TG 18:1_17:2_18:2

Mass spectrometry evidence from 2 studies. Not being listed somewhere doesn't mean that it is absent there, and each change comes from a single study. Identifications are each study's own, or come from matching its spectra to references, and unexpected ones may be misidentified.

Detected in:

- adrenal gland (Mus musculus) | 1 study
- kidney (Mus musculus) | 1 study
- skeletal muscle (Mus musculus) | 1 study
- testis (Mus musculus) | 1 study
- white adipose tissue (Mus musculus) | 1 study
- blood serum (Mus musculus) | 1 study